# PE O-18:0_22:1

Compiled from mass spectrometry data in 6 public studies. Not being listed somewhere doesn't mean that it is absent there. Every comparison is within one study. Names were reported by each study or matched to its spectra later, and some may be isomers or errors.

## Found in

  A549 cells (Homo sapiens) | 2 studies
  basal ganglia (Mus musculus) | 2 studies
  cerebellum (Mus musculus) | 2 studies
  cerebral cortex (Mus musculus) | 2 studies
  hippocampus (Mus musculus) | 2 studies
  hypothalamus (Mus musculus) | 2 studies
  medulla (Mus musculus) | 2 studies
  midbrain (Mus musculus) | 2 studies
  pons (Mus musculus) | 2 studies
  thalamus (Mus musculus) | 2 studies
  A549 cells (Homo sapiens with Rickettsia parkeri) | 1 study
  MCF-7 cells (Homo sapiens) | 1 study
  bone marrow-derived macrophages (Mus musculus) | 1 study
  olfactory bulb (Mus musculus) | 1 study

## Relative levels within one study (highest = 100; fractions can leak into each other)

  Mus musculus: medulla 100, pons 79, thalamus 54, cerebellum 50, down to olfactory bulb 3

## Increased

  TLR4 ligand (48 h) vs untreated, in bone marrow-derived macrophages from male C57BL/6J mice: 2× (n=4)
  TLR4 ligand (24 h) vs untreated, in bone marrow-derived macrophages differentiated in culture from C57BL/6J mice: 1.9× (n=4)
  TLR4 ligand (48 h) vs untreated, in bone marrow-derived macrophages differentiated in culture from C57BL/6J mice: 1.8× (n=4)
  TLR7 ligand (48 h) vs untreated, in bone marrow-derived macrophages differentiated in culture from C57BL/6J mice: 1.7× (n=4)

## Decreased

  TLR4 ligand vs untreated, in IFNAR knockout cells, in bone marrow-derived macrophages from C57BL/6J mice, IFNAR knockout: quantified only in untreated (n=4)

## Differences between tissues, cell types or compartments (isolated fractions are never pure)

  cerebellum vs cerebral cortex, both 16 weeks old, in Mus musculus: 4.3× higher (n=16)
  cerebellum vs cerebral cortex, in brain regions of 92-week-old wild-type C57BL/6N mice: 4.4× higher (n=16)